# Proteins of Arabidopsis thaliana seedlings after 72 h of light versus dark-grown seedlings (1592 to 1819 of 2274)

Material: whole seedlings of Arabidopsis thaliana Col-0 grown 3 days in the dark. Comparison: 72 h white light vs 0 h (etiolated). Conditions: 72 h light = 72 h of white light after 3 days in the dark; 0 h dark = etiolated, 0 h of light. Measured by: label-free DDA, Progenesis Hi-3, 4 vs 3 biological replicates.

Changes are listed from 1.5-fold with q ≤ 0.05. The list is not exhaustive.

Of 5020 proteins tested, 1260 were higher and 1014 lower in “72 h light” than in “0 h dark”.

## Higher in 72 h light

| gene | description | factor | replicates agreeing |
| --- | --- | --- | --- |
| GWD3 | Phosphoglucan, water dikinase, chloroplastic | 2.5× | 4/4 |
| CPLS1 | ATP-dependent Clp protease adapter protein CLPS1, chloroplastic | 2.5× | 4/4 |
| At5g58150 | Probably inactive leucine-rich repeat receptor-like protein kinase At5g58150 | 2.5× | 4/4 |
| RPS10C | Small ribosomal subunit protein eS10x | 2.5× | 4/4 |
| RPS10A | Small ribosomal subunit protein eS10z | 2.5× | 4/4 |
| SPP3B | Probable sucrose-phosphatase 3b | 2.5× | 4/4 |
| UGT75B1 | UDP-glycosyltransferase 75B1 | 2.5× | 4/4 |
| NMT3 | Phosphoethanolamine N-methyltransferase 3 | 2.5× | 4/4 |
| HIPL2 | HIPL2 protein | 2.5× | 4/4 |
| RGP4 | Probable UDP-arabinopyranose mutase 4 | 2.5× | 4/4 |
| UBC35 | Ubiquitin-conjugating enzyme E2 35 | 2.5× | 4/4 |
| SBP2 | Selenium-binding protein 2 | 2.5× | 4/4 |
| RPS15AD | Small ribosomal subunit protein uS8x | 2.5× | 4/4 |
| At5g48480 | Uncharacterized protein At5g48480 | 2.5× | 4/4 |
| RPL24 | Large ribosomal subunit protein uL24c | 2.5× | 4/4 |
| PREP1 | Presequence protease 1, chloroplastic/mitochondrial | 2.5× | 4/4 |
| PPC2 | Phosphoenolpyruvate carboxylase 2 | 2.5× | 4/4 |
| PPD5 | PsbP domain-containing protein 5, chloroplastic | 2.5× | 4/4 |
| At1g65030 | At1g65030 | 2.5× | 4/4 |
| OOP | Organellar oligopeptidase A, chloroplastic/mitochondrial | 2.5× | 4/4 |
| At5g38840 | FHA domain-containing protein | 2.5× | 4/4 |
| At1g33170 | Probable methyltransferase PMT18 | 2.4× | 4/4 |
| At4g03200 | Uncharacterized protein At4g03200 | 2.4× | 4/4 |
| CLPP5 | ATP-dependent Clp protease proteolytic subunit 5, chloroplastic | 2.4× | 4/4 |
| GATC | Glutamyl-tRNA(Gln) amidotransferase subunit C, chloroplastic/mitochondrial | 2.4× | 4/4 |
| At1g33590 | Leucine-rich repeat (LRR) family protein | 2.4× | 4/4 |
| FAD6 | Omega-6 fatty acid desaturase, chloroplastic | 2.4× | 4/4 |
| BCAT5 | Branched-chain-amino-acid aminotransferase 5, chloroplastic | 2.4× | 4/4 |
| RGP3 | UDP-arabinopyranose mutase 3 | 2.4× | 4/4 |
| HCF101 | Fe-S cluster assembly factor HCF101, chloroplastic | 2.4× | 4/4 |
| At5g15640 | Mitochondrial substrate carrier family protein | 2.4× | 4/4 |
| At1g74260 | Probable phosphoribosylformylglycinamidine synthase, chloroplastic/mitochondrial | 2.4× | 4/4 |
| FZL | Probable transmembrane GTPase FZO-like, chloroplastic | 2.4× | 4/4 |
| WIN1 | Acetylornithine aminotransferase, chloroplastic/mitochondrial | 2.4× | 4/4 |
| AT4G10750.1 |  | 2.4× | 4/4 |
| PHS2 | Alpha-glucan phosphorylase 2, cytosolic | 2.4× | 4/4 |
| At5g24060 | Pentatricopeptide repeat (PPR) superfamily protein | 2.4× | 4/4 |
| RPL12A/RPL12C | Large ribosomal subunit protein bL12cz | 2.4× | 4/4 |
| At1g33780 | Electron transporter, putative (DUF179) | 2.4× | 4/4 |
| TAT | Tyrosine aminotransferase | 2.4× | 4/4 |
| LPD1 | Dihydrolipoyl dehydrogenase 1, mitochondrial | 2.4× | 4/4 |
| CHUP1 | Protein CHUP1, chloroplastic | 2.4× | 4/4 |
| At4g34730 | Probable ribosome-binding factor A, chloroplastic | 2.4× | 4/4 |
| FKBP17-1 | Peptidyl-prolyl cis-trans isomerase FKBP17-1, chloroplastic | 2.4× | 4/4 |
| AT4G00860.1 |  | 2.4× | 4/4 |
| TOL6 | TOM1-like protein 6 | 2.4× | 4/4 |
| UPM1 | S-adenosyl-L-methionine-dependent uroporphyrinogen III methyltransferase, chloroplastic | 2.4× | 4/4 |
| At5g48960 | HAD-superfamily hydrolase, subfamily IG, 5'-nucleotidase | 2.4× | 4/4 |
| LTA2 | Dihydrolipoyllysine-residue acetyltransferase component 4 of pyruvate dehydrogenase complex, chloroplastic | 2.4× | 4/4 |
| OTC | Ornithine transcarbamylase, chloroplastic | 2.3× | 4/4 |
| DXR | 1-deoxy-D-xylulose 5-phosphate reductoisomerase, chloroplastic | 2.3× | 4/4 |
| CYOP | Probable cytosolic oligopeptidase A | 2.3× | 4/4 |
| At3g58140 | Phenylalanine--tRNA ligase, chloroplastic/mitochondrial | 2.3× | 4/4 |
| SYP51 | Syntaxin-51 | 2.3× | 4/4 |
| At1g80030 | AT1G80030 protein | 2.3× | 4/4 |
| At3g20370 | TRAF-like family protein | 2.3× | 4/4 |
| APS3 | ATP-sulfurylase 3, chloroplastic | 2.3× | 4/4 |
| At4g18440 | Adenylosuccinate lyase | 2.3× | 4/4 |
| At1g30910 | MOSC domain-containing protein | 2.3× | 4/4 |
| IPMS1 | 2-isopropylmalate synthase 1, chloroplastic | 2.3× | 4/4 |
| GLYR1 | Glyoxylate/succinic semialdehyde reductase 1 | 2.3× | 4/4 |
| AT4G34930.1 |  | 2.3× | 4/4 |
| THIC | Phosphomethylpyrimidine synthase, chloroplastic | 2.3× | 4/4 |
| psaB | Photosystem I P700 chlorophyll a apoprotein A2 | 2.3× | 4/4 |
| CUL4 | Cullin-4 | 2.3× | 4/4 |
| Y3IP1 | Ycf3-interacting protein 1, chloroplastic | 2.3× | 4/4 |
| GSH2 | Glutathione synthetase, chloroplastic | 2.3× | 4/4 |
| TATB | Sec-independent protein translocase protein TATB, chloroplastic | 2.3× | 4/4 |
| At2g20690 | Riboflavin synthase | 2.3× | 4/4 |
| NDPK2 | Nucleoside diphosphate kinase II, chloroplastic | 2.3× | 4/4 |
| At3g26450 | Major latex protein, putative | 2.3× | 4/4 |
| At2g39080 | Uncharacterized protein At2g39080 | 2.3× | 4/4 |
| At3g63540 | Thylakoid lumenal 19 kDa protein, chloroplastic | 2.3× | 4/4 |
| GET3B | ATPase GET3B | 2.3× | 4/4 |
| At2g17340 | Damage-control phosphatase At2g17340 | 2.3× | 4/4 |
| PDF1B | Peptide deformylase 1B, chloroplastic/mitochondrial | 2.3× | 4/4 |
| At5g05200 | Uncharacterized aarF domain-containing protein kinase At5g05200, chloroplastic | 2.3× | 4/4 |
| PAP4 | Probable plastid-lipid-associated protein 4, chloroplastic | 2.3× | 4/4 |
| DSP4 | Phosphoglucan phosphatase DSP4, chloroplastic | 2.3× | 4/4 |
| WHY3 | Single-stranded DNA-binding protein WHY3, chloroplastic | 2.2× | 4/4 |
| SKL2 | Probable inactive shikimate kinase like 2, chloroplastic | 2.2× | 4/4 |
| ndhU | NAD(P)H-quinone oxidoreductase subunit U, chloroplastic | 2.2× | 4/4 |
| EX2 | Protein EXECUTER 2, chloroplastic | 2.2× | 4/4 |
| At3g26460 | Major latex protein-like | 2.2× | 4/4 |
| NUDT19 | Nudix hydrolase 19, chloroplastic | 2.2× | 4/4 |
| At5g03660 | Uncharacterized protein | 2.2× | 4/4 |
| At1g55450 | S-adenosyl-L-methionine-dependent methyltransferases superfamily protein | 2.2× | 4/4 |
| At2g36145 | Expressed protein | 2.2× | 4/4 |
| NCA1 | Protein NCA1 | 2.2× | 4/4 |
| At3g10130 | Heme-binding-like protein At3g10130, chloroplastic | 2.2× | 4/4 |
| FTSH12 | ATP-dependent zinc metalloprotease FTSH 12, chloroplastic | 2.2× | 4/4 |
| S-ACP-DES1 | Stearoyl-[acyl-carrier-protein] 9-desaturase 1, chloroplastic | 2.2× | 4/4 |
| AL7/AL6 | PHD finger protein ALFIN-LIKE 7 | 2.2× | 4/4 |
| RPP1A | Large ribosomal subunit protein P1w | 2.2× | 4/4 |
| WPP1 | WPP domain-containing protein 1 | 2.2× | 4/4 |
| At5g19370 | Rhodanese-like/PpiC domain-containing protein 12, chloroplastic | 2.2× | 4/4 |
| At2g37020 | Translin family protein | 2.2× | 4/4 |
| At3g58610 | Ketol-acid reductoisomerase, chloroplastic | 2.2× | 4/4 |
| DAAT | D-amino-acid transaminase, chloroplastic | 2.2× | 4/4 |
| FAP3 | Fatty-acid-binding protein 3, chloroplastic | 2.2× | 4/4 |
| THY-1/THY-2 | Bifunctional dihydrofolate reductase-thymidylate synthase 1 | 2.2× | 4/4 |
| At2g44920 | Thylakoid lumenal 15 kDa protein 1, chloroplastic | 2.2× | 4/4 |
| PDH-E1 ALPHA | Pyruvate dehydrogenase E1 component subunit alpha-3, chloroplastic | 2.2× | 4/4 |
| AT3G23700.1 |  | 2.2× | 4/4 |
| At3g16530 | Lectin-like protein At3g16530 | 2.2× | 4/4 |
| RPL19A | Large ribosomal subunit protein eL19x | 2.2× | 4/4 |
| HSK | Homoserine kinase | 2.2× | 4/4 |
| At2g45990 | Ribosomal RNA small subunit methyltransferase G | 2.2× | 4/4 |
| NAP1;2 | Nucleosome assembly protein 1;2 | 2.2× | 4/4 |
| STIC2 | Nucleoid-associated protein At2g24020, chloroplastic | 2.2× | 4/4 |
| AT3G07720.1 |  | 2.2× | 4/4 |
| At2g27290 | At2g27290 | 2.2× | 4/4 |
| AHASS2 | Acetolactate synthase small subunit 2, chloroplastic | 2.2× | 4/4 |
| AT2G34510.1 |  | 2.2× | 4/4 |

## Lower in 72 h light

| gene | protein | factor | replicates agreeing |
| --- | --- | --- | --- |
| EXO84B | Exocyst complex component EXO84B | 1.7× | 4/4 |
| HIR3 | Hypersensitive-induced response protein 3 | 1.7× | 4/4 |
| PCAP2 | Plasma membrane-associated cation-binding protein 2 | 1.7× | 4/4 |
| CAND1 | Cullin-associated NEDD8-dissociated protein 1 | 1.7× | 4/4 |
| SH3P3 | SH3 domain-containing protein 3 | 1.7× | 4/4 |
| At3g17900 | AT3g17900/MEB5_12 | 1.7× | 4/4 |
| EIF4G | Eukaryotic translation initiation factor 4G | 1.7× | 4/4 |
| TIM44-2/TIM44-1 | Mitochondrial import inner membrane translocase subunit TIM44-2 | 1.7× | 4/4 |
| ECI2 | Enoyl-CoA delta isomerase 2, peroxisomal | 1.7× | 4/4 |
| ALDH2B7 | Aldehyde dehydrogenase family 2 member B7, mitochondrial | 1.7× | 4/4 |
| At3g11880 | AT3g11880/F26K24_17 | 1.7× | 4/4 |
| ATR1 | NADPH--cytochrome P450 reductase 1 | 1.7× | 4/4 |
| RABA1E | Ras-related protein RABA1e | 1.7× | 4/4 |
| CAM7 | Calmodulin-7 | 1.7× | 4/4 |
| AT1G66410.1 |  | 1.7× | 4/4 |
| SDP6 | Glycerol-3-phosphate dehydrogenase SDP6, mitochondrial | 1.7× | 4/4 |
| At2g31725 | (thale cress) hypothetical protein | 1.7× | 4/4 |
| At4g09150 | T-complex protein 11 | 1.7× | 4/4 |
| At4g34450 | Coatomer subunit gamma | 1.7× | 4/4 |
| At2g21620 | (thale cress) hypothetical protein | 1.7× | 4/4 |
| At1g21080 | At1g21080/T22I11_9 | 1.7× | 4/4 |
| RPN3B | 26S proteasome non-ATPase regulatory subunit 3 homolog B | 1.7× | 4/4 |
| RD21B | Probable cysteine protease RD21B | 1.7× | 4/4 |
| CYP20-1 | Peptidyl-prolyl cis-trans isomerase CYP20-1 | 1.7× | 4/4 |
| RHM1 | Trifunctional UDP-glucose 4,6-dehydratase/UDP-4-keto-6-deoxy-D-glucose 3,5-epimerase/UDP-4-keto-L-rhamnose-reductase RHM1 | 1.7× | 4/4 |
| AT3G28290.1 |  | 1.7× | 4/4 |
| AMPD | AMP deaminase | 1.7× | 4/4 |
| COX5B-2 | Cytochrome c oxidase subunit 5b-2, mitochondrial | 1.7× | 4/4 |
| SEC13B | Protein transport protein SEC13 homolog B | 1.7× | 4/4 |
| LIP5 | Protein HOMOLOG OF MAMMALIAN LYST-INTERACTING PROTEIN 5 | 1.7× | 4/4 |
| YMF19 | ATP synthase protein YMF19 | 1.7× | 4/4 |
| IMPA4 | Importin subunit alpha-4 | 1.7× | 4/4 |
| At5g11770 | NADH dehydrogenase [ubiquinone] iron-sulfur protein 7, mitochondrial | 1.7× | 4/4 |
| At5g16590 | Probable inactive receptor kinase At5g16590 | 1.7× | 4/4 |
| ATG3 | Autophagy-related protein 3 | 1.7× | 4/4 |
| PATL4 | Patellin-4 | 1.7× | 4/4 |
| EIF4B1 | Eukaryotic translation initiation factor 4B1 | 1.7× | 4/4 |
| KAKU4 | Protein KAKU4 | 1.7× | 4/4 |
| SCPL49 | Serine carboxypeptidase-like 49 | 1.7× | 4/4 |
| TOM40-1 | Mitochondrial import receptor subunit TOM40-1 | 1.7× | 4/4 |
| RABA1B/RABA1I | Ras-related protein RABA1b | 1.7× | 4/4 |
| COQ3 | Ubiquinone biosynthesis O-methyltransferase, mitochondrial | 1.7× | 4/4 |
| At5g25770 | Alpha/beta-Hydrolases superfamily protein | 1.7× | 4/4 |
| RPN9B | 26S proteasome non-ATPase regulatory subunit 13 homolog B | 1.7× | 4/4 |
| AT5G57860.1 |  | 1.7× | 4/4 |
| FOLD2 | Bifunctional protein FolD 2 | 1.7× | 4/4 |
| At5g16730/At3g02930 | WEB family protein At5g16730, chloroplastic | 1.7× | 4/4 |
| PER45 | Peroxidase 45 | 1.7× | 4/4 |
| PARP3 | Protein ADP-ribosyltransferase PARP3 | 1.7× | 4/4 |
| APT1 | Adenine phosphoribosyltransferase 1, chloroplastic | 1.7× | 4/4 |
| SYP121 | Syntaxin-121 | 1.7× | 4/4 |
| ENODL19 | Early nodulin-like protein 19 | 1.7× | 4/4 |
| At1g61690 | At1g61690 | 1.7× | 4/4 |
| RLP51 | Receptor-like protein 51 | 1.7× | 4/4 |
| RACK1B | Small ribosomal subunit protein RACK1y | 1.7× | 4/4 |
| At5g07830 | Heparanase-like protein 1 | 1.7× | 4/4 |
| BCHC2 | BEACH domain-containing protein C2 | 1.7× | 4/4 |
| CDC48A | Cell division control protein 48 homolog A | 1.7× | 4/4 |
| OEP163 | Outer envelope pore protein 16-3, chloroplastic/mitochondrial | 1.7× | 4/4 |
| RAN1 | GTP-binding nuclear protein Ran-1 | 1.7× | 4/4 |
| SHM4 | Serine hydroxymethyltransferase 4 | 1.7× | 4/4 |
| SMD3B/At1g20600 | Small nuclear ribonucleoprotein SmD3b | 1.7× | 4/4 |
| At5g40450 | Uncharacterized protein At5g40450 | 1.7× | 4/4 |
| At2g27730 | Uncharacterized protein At2g27730, mitochondrial | 1.7× | 4/4 |
| At3g17770 | At3g17770 | 1.7× | 4/4 |
| CYS6 | Cysteine proteinase inhibitor 6 | 1.7× | 4/4 |
| IDH2 | Isocitrate dehydrogenase [NAD] regulatory subunit 2, mitochondrial | 1.7× | 4/4 |
| At2g32240 | At2g32240/F22D22.1 | 1.6× | 4/4 |
| RBG2 | Glycine-rich RNA-binding protein 2, mitochondrial | 1.6× | 4/4 |
| ERDJ3B | DnaJ protein ERDJ3B | 1.6× | 4/4 |
| IDH5 | Isocitrate dehydrogenase [NAD] catalytic subunit 5, mitochondrial | 1.6× | 4/4 |
| AT1G10630.1 |  | 1.6× | 4/4 |
| TMK4 | Receptor-like kinase TMK4 | 1.6× | 4/4 |
| JAL4 | Jacalin-related lectin 4 | 1.6× | 4/4 |
| BCE2 | Lipoamide acyltransferase component of branched-chain alpha-keto acid dehydrogenase complex, mitochondrial | 1.6× | 4/4 |
| PER56 | Peroxidase 56 | 1.6× | 4/4 |
| TMN2 | Transmembrane 9 superfamily member 2 | 1.6× | 4/4 |
| At4g39860 | DUF4057 domain-containing protein | 1.6× | 4/4 |
| At1g04430 | Probable methyltransferase PMT8 | 1.6× | 4/4 |
| OST1B | Dolichyl-diphosphooligosaccharide--protein glycosyltransferase subunit 1B | 1.6× | 4/4 |
| CYTB5-E | Cytochrome b5 isoform E | 1.6× | 4/4 |
| ANN2 | Annexin D2 | 1.6× | 4/4 |
| KING1 | SNF1-related protein kinase regulatory subunit gamma-1 | 1.6× | 4/4 |
| AT1G34220.2 |  | 1.6× | 4/4 |
| PER44 | Peroxidase 44 | 1.6× | 4/4 |
| TMN9 | Transmembrane 9 superfamily member 9 | 1.6× | 4/4 |
| At5g46580 | Pentatricopeptide repeat-containing protein At5g46580, chloroplastic | 1.6× | 4/4 |
| At1g78860 | EP1-like glycoprotein 4 | 1.6× | 4/4 |
| At5g02050 | At5g02050 | 1.6× | 4/4 |
| CCT6A | T-complex protein 1 subunit zeta 1 | 1.6× | 4/4 |
| CCT6B | T-complex protein 1 subunit zeta 2 | 1.6× | 4/4 |
| At1g69340 | (thale cress) hypothetical protein | 1.6× | 4/4 |
| CDC48E | Cell division control protein 48 homolog E | 1.6× | 4/4 |
| BLI | Protein BLISTER | 1.6× | 4/4 |
| At1g31760 | DM2 domain-containing protein | 1.6× | 4/4 |
| UGT73B4 | UDP-glycosyltransferase 73B4 | 1.6× | 4/4 |
| PDIL1-4 | Protein disulfide isomerase-like 1-4 | 1.6× | 4/4 |
| At4g31810 | Small ribosomal subunit protein mS47 | 1.6× | 4/4 |
| GLL22 | GDSL esterase/lipase 22 | 1.6× | 4/4 |
| MS1 | 5-methyltetrahydropteroyltriglutamate--homocysteine methyltransferase 1 | 1.6× | 4/4 |
| At5g61310 | Probable cytochrome c oxidase subunit 5C-3 | 1.6× | 4/4 |
| At4g16770 | AT4G16770 protein | 1.6× | 4/4 |
| RPS3B | Small ribosomal subunit protein uS3y | 1.6× | 4/4 |
| CSN8 | COP9 signalosome complex subunit 8 | 1.6× | 4/4 |
| At1g06070 | BZIP domain-containing protein | 1.6× | 4/4 |
| TSN1 | Ribonuclease TUDOR 1 | 1.6× | 4/4 |
| CAT1 | Catalase-1 | 1.6× | 4/4 |
| PAE12 | Pectin acetylesterase 12 | 1.6× | 4/4 |
| DGR2 | Protein DUF642 L-GALACTONO-1,4-LACTONE-RESPONSIVE GENE 2 | 1.6× | 4/4 |
| At5g19440 | NAD-dependent epimerase/dehydratase domain-containing protein | 1.6× | 4/4 |
| EXPA8/EXPA1 | Expansin-A8 | 1.6× | 4/4 |
| At2g30105 | LRR repeats and ubiquitin-like domain-containing protein At2g30105 | 1.6× | 4/4 |
| At1g11360 | UspA domain-containing protein | 1.6× | 4/4 |
| SSL12 | Protein STRICTOSIDINE SYNTHASE-LIKE 12 | 1.6× | 4/4 |